**FRZB – Secreted frizzled-related protein 3, Bos taurus**

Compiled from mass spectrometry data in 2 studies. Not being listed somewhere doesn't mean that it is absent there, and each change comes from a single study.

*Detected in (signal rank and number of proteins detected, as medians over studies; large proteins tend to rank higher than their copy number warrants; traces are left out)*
• vitreous humor; rank 93 of 1200 (1 study)

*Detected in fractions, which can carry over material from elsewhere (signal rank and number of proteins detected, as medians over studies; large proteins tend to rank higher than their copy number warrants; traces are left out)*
• vitreous humor, extracellular vesicles; rank 92 of 970 (1 study)
• articular cartilage, culture medium; rank 75 of 470 (1 study)

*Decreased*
• TNFα/IL-6/sIL-6R cytokines vs untreated — culture medium of knee articular cartilage explants from 1-2-week-old calves — 2.4-fold (n=3)
• dexamethasone vs untreated — culture medium of knee articular cartilage explants from 1-2-week-old calves — 1.9-fold (n=3)